Tubulin beta-4 chain (TUBB4), Zea mays

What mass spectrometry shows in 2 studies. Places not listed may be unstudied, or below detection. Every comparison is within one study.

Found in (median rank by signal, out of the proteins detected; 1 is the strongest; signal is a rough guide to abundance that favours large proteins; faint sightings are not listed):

embryo	#480 of 1700 (1 study)
callus	#920 of 1400 (1 study)

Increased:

low nitrogen (10% N) vs high nitrogen (100% N) — leaves of popcorn inbred line P2 (high nitrogen use efficiency) at V6 stage — 2x (n=3)

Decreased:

callus induced from immature embryo (one month) vs immature embryo — callus induced in culture from immature zygotic embryos of maize Tuxpeño VS-535 vs immature zygotic embryos of maize Tuxpeño VS-535 — 2x (n=3)